**SERPINB10 (Serpin B10), Homo sapiens**

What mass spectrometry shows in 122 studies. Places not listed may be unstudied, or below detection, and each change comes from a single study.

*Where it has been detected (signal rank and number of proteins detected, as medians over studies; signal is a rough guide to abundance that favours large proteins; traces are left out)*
- dental calculus (microbial community with Homo sapiens) [#21 of 90 (2 studies, 15 to 27)]
- low-density neutrophils [#170 of 3200 (1 study)]
- neutrophils [#190 of 3100 (4 studies, 160 to 270)]
- blood neutrophils [#250 of 3500 (10 studies, middle half 210 to 370)]
- white blood cells [#260 of 2100 (2 studies, 200 to 320)]
- monocytes (Homo sapiens with Zika virus) [#390 of 2800 (1 study)]
- vertebral bone marrow [#200 of 760 (1 study)]
- uterine fluid [#430 of 2400 (1 study)]
- intermediate monocytes [#570 of 4100 (1 study)]
- surgical drain fluid [#370 of 1700 (1 study)]
- sputum [#290 of 960 (3 studies, 200 to 470)]
- pelvis [#700 of 5400 (1 study)]
- wound fluid [#260 of 750 (1 study)]
- gingival crevicular fluid (Homo sapiens with microbial community) [#500 of 2500 (1 study)]
- monocytes [#560 of 2900 (4 studies, 100 to 1000)]
- vertebra [#790 of 5700 (1 study)]
- drain fluid [#410 of 1500 (1 study)]
- leukocytes [#330 of 880 (1 study)]
- pelvis bone marrow [#900 of 5500 (1 study)]
- vertebra bone marrow [#920 of 5400 (1 study)]
- saliva [#340 of 750 (8 studies, middle half 300 to 380)]
- HL-60 cells [#780 of 3700 (4 studies, 160 to 1800)]
- gingival crevicular fluid [#410 of 880 (1 study)]
- nasal secretions [#550 of 1400 (1 study)]
- peripheral blood mononuclear cells [#1200 of 5900 (5 studies, 260 to 3500)]
- skull [#1000 of 4200 (2 studies, 990 to 1000)]
- PL-21 cells [#1200 of 5700 (1 study)]
- SIG-M5 cells [#1400 of 5800 (1 study)]
- ocular surface [#780 of 1600 (1 study)]
- OCI-AML3 cells [#1600 of 6000 (1 study)]
- mature monocyte-derived dendritic cells [#1200 of 3800 (1 study)]
- saliva (microbial community with Homo sapiens) [#720 of 1200 (2 studies, 670 to 780)]
- upper respiratory tract swabs (Homo sapiens with Severe acute respiratory syndrome coronavirus 2) [#730 of 1200 (1 study)]
- bone marrow leukemic blasts [#990 of 2200 (1 study)]
- mature monocyte-derived dendritic cells (Homo sapiens with human herpesvirus 2) [#1300 of 3800 (1 study)]
- monocyte-derived mature dendritic cells (Homo sapiens with Human alphaherpesvirus 1) [#1400 of 3900 (1 study)]
- choroid plexus organoids [#1700 of 6300 (1 study)]
- monocyte-derived mature dendritic cells (Homo sapiens with Human alphaherpesvirus 2) [#1400 of 3900 (1 study)]
- monocyte-derived mature dendritic cells [#1400 of 3900 (1 study)]
- mature monocyte-derived dendritic cells (Homo sapiens with human herpesvirus 1) [#1300 of 3800 (1 study)]
- bronchoalveolar lavage fluid [#1300 of 3300 (2 studies, 460 to 2100)]
- peripheral blood leukemia cells [#1600 of 5600 (2 studies, 1300 to 2000)]
- skull bone marrow [#1500 of 4300 (1 study)]
- AML blasts [#1800 of 5800 (2 studies, 1700 to 2000)]
- bone marrow plasma cells [#1900 of 5900 (1 study)]
- thrombus [#1000 of 1800 (2 studies, 690 to 1300)]
- peripheral blood AML blasts [#1800 of 5500 (1 study)]
- THP-1 cells (Homo sapiens with Semliki Forest virus) [#1800 of 4900 (1 study)]
- pleura [#1900 of 5500 (1 study)]
- THP-1 cells [#2100 of 6100 (10 studies, middle half 1600 to 3100)]
- THP-1 macrophages (Homo sapiens with Vaccinia virus) [#2200 of 7200 (1 study)]
- head and neck squamous cell carcinoma tumor [#2600 of 9200 (1 study)]
- THP-1 macrophages [#2000 of 5200 (6 studies, 1300 to 3700)]
- monocyte-derived macrophages [#2200 of 5700 (6 studies, 1600 to 4000)]
- CD34+ bone marrow cells [#2000 of 4100 (1 study)]
- lung [#3000 of 9800 (2 studies, 2100 to 4000)]
- macrophages [#1900 of 3900 (1 study)]
- OCI-AML2 cells [#2400 of 6100 (1 study)]
- ML-2 cells [#2700 of 5800 (1 study)]
- skin [#2200 of 3400 (3 studies, 2100 to 2200)]
- CD34+ hematopoietic stem/progenitor cells [#3100 of 7000 (1 study)]
- leukemic stem/progenitor cells [#3700 of 7800 (1 study)]
- liver metastasis [#3600 of 7000 (1 study)]
- mobilized peripheral blood CD34+ cells [#4000 of 8300 (1 study)]
- AML cells [#3600 of 6300 (2 studies, 2600 to 4600)]
- melanoma [#4300 of 7300 (1 study)]
- SET-2 cells [#4100 of 5900 (1 study)]
- colorectal tumor [#5000 of 8000 (2 studies, 4100 to 6000)]

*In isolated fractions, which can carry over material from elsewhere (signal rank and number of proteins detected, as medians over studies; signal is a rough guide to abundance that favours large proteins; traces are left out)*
- dental calculus, insoluble fraction (microbial community with Homo sapiens) [#8 of 290 (1 study)]
- neutrophils, cytosol [#110 of 980 (2 studies, 99 to 120)]
- 3D bone model, culture medium [#630 of 2300 (1 study)]

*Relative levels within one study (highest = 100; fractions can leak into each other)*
- Kupffer cells 100, hepatic stellate cells 1
- MM1 cells 100, PL-21 cells 31, HL-60 cells 28, OCI-AML3 cells 21, down to ME-1 cells 1
- COG-LL-356h cells 100, CCRF-SB cells 53, TMD5 cells 40, Kasumi-10 cells 17, down to COG-LL-394h cells 1

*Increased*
- primary B cells isolated from human peripheral blood and cultured | EBV infection (28 days) vs uninfected | 6.5× (n=3)
- large extracellular vesicles isolated from blood plasma of healthy adults | 7 days storage vs immediate processing, citrate tube | quantified only in Citrate 7 d (n=3)
- CD34-positive hematopoietic stem cells from mobilized peripheral blood of healthy donors, expanded in vitro | 14 days on 2D polystyrene vs day 0 | 3.5× (n=4)
- CD34-positive hematopoietic stem cells from mobilized peripheral blood of healthy donors, expanded in vitro | 14 days on 3D PDMS scaffolds vs day 0 | 3.2× (n=4)
- human MM.1S multiple myeloma cells | YKL-06-102 (24 h) vs DMSO | 1.4× (n=2)
- human RC-K8 lymphoma cell clones | ZNF217 knockout vs wild type | 2.7× (n=4)
- whole saliva of adults aged 55-64 years | periodontitis vs periodontally healthy | 1.7× (n=15)
- full-thickness skin biopsies from leg wounds of healthy older adults | 2 days after wounding vs 1 day after wounding | 2.1× (n=14)
- full-thickness skin biopsies from leg wounds of healthy older adults | 7 days after wounding vs 1 day after wounding | 1.9× (n=14)
- sonicate fluid from arthroplasty components removed at revision surgery from people | periprosthetic joint infection vs non-infectious arthroplasty failure | 6.3× (n=24)
- culture supernatant of human THP-1 cells | TNF plus cycloheximide (24 h) vs before treatment | 4.3× (n=4)

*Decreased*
- human acute myeloid leukemia cells sorted by cell-cycle state | quiescent (G0) vs cycling (G1) | 4.1× (n=3)
- human acute myeloid leukaemia cells | TGS1 knockdown vs control shRNA | 1.5× (n=3)
- surgically resected breast tissue from patients with triple-negative breast cancer | triple-negative breast tumor vs matched adjacent non-tumor tissue | 2.5× (n=9)
- human HL-60 acute myeloid leukemia cells | venetoclax-azacitidine resistant subline vs parental | 5.6× (n=4)
- human HL-60 cells | ATRA (10 µM, 72 h) vs no ATRA, wild type | 3.5× (n=2)
- monocyte-derived myeloid cells from healthy human blood donors vs monocytes from healthy human blood donors | M1 macrophages vs monocytes | 21× (n=3)
- monocyte-derived myeloid cells from healthy human blood donors vs monocytes from healthy human blood donors | M2 macrophages vs monocytes | 30× (n=3)
- monocyte-derived myeloid cells from healthy human blood donors | CAF-induced MDSC vs immature dendritic cells | 2.6× (n=3)
- saliva of adults with stage III grade C periodontitis | 1 month after non-surgical periodontal treatment vs before treatment | 1.7× (n=10)
- saliva of adults with stage III grade C periodontitis | 6 months after non-surgical periodontal treatment vs before treatment | 1.5× (n=10)
- sputum of adults and adolescents | primary ciliary dyskinesia vs cystic fibrosis before therapy | 1.9× (n=29)
- PMA-differentiated human THP-1 macrophages vs human THP-1 cells | PMA-differentiated M0 macrophages vs undifferentiated THP-1 monocytes | 1.6× (n=3)

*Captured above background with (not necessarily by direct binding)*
- human cerebrospinal fluid peptides in the flow-through of mixed-mode anion exchange glycopeptide enrichment | nanoparticle set A enrichment vs no nanoparticles | quantified only in Nanoparticle A (n=2)
- human cerebrospinal fluid peptides in the flow-through of mixed-mode anion exchange glycopeptide enrichment | nanoparticle set B enrichment vs no nanoparticles | quantified only in Nanoparticle B (n=2)
- anti-CK1α immunoprecipitates from human cultured cells | wild-type (0 h) CK1α pull-down vs CK1α knockout | 2.5× (n=4)
- anti-CK1α immunoprecipitates from human cultured cells | wild-type (2 h) CK1α pull-down vs CK1α knockout | 2.4× (n=4)

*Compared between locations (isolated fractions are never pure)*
- archival FFPE triple-negative breast cancer tissue, laser-microdissected cellular neighborhoods | immune-enriched vs tumor-enriched cellular neighborhood | 7× higher (n=4)